SAUSA300_0234 (nitric oxide dioxygenase), Staphylococcus aureus [A0A0H2XKK6]

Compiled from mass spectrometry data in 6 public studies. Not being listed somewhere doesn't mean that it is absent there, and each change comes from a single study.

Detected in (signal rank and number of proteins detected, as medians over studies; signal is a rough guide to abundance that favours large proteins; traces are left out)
cultured cells — #440 of 1400 (6 studies, 190 to 590)

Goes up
6 h vs 3 h of growth — cells of Staphylococcus aureus USA300 LAC grown in TSB — 2.2-fold (n=4)
16 h vs 3 h of growth — cells of Staphylococcus aureus USA300 LAC grown in TSB — 1.9-fold (n=4)
6 h vs 3 h of growth — secreted proteins from Staphylococcus aureus USA300 LAC cultures grown in TSB — 1.5-fold (n=4)
16 h vs 3 h of growth — secreted proteins from Staphylococcus aureus USA300 LAC cultures grown in TSB — 2.5-fold (n=4)
growth in milk vs growth on bovine serum — Staphylococcus aureus JE2 (MRSA) cultures grown on agar — 22-fold (n=5)

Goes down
500 µM 2,2-dipyridyl (6 h) vs untreated — Staphylococcus aureus USA300 LAC wild-type cells grown in TSB — 2.3-fold (n=3)
growth on bovine serum vs growth on BHI — Staphylococcus aureus JE2 (MRSA) cultures grown on agar — 650-fold (n=5)
growth in milk vs growth on BHI — Staphylococcus aureus JE2 (MRSA) cultures grown on agar — 30-fold (n=5)